# Glycine max LOC100778357 UDP-arabinopyranose mutase [I1LWV7]

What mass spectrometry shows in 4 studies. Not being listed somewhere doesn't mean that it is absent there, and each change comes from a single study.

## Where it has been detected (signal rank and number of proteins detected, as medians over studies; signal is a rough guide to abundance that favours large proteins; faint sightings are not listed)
* alternative protein food: #730 of 4300 (1 study)
* tofu: #470 of 1300 (1 study)
* root: #1400 of 5500 (1 study)

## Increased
* leaves of soybean plants (Glycine max); Tetranychus urticae infestation (21 days) vs not infested: quantified only in infested 21 days (n=3)